Title: pcyox1 (Prenylcysteine oxidase 1) in Danio rerio

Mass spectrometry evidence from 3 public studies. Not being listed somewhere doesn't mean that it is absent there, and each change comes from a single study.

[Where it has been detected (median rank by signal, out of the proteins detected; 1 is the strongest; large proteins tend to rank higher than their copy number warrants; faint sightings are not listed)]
  PAC2 cells: rank 2200 of 6400 (1 study)
  larval trunk: rank 3300 of 5700 (1 study)
  atrium: rank 3500 of 5300 (1 study)
  ventricle: rank 3500 of 5000 (1 study)

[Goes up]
  day 28 (late stationary phase) vs day 4 (early exponential phase) [zebrafish PAC2 embryonic cell line cultured cells]: 2.5× (n=3)
  day 18 (early stationary phase) vs day 7 (mid-exponential phase) [zebrafish PAC2 embryonic cell line cultured cells]: 1.9× (n=3)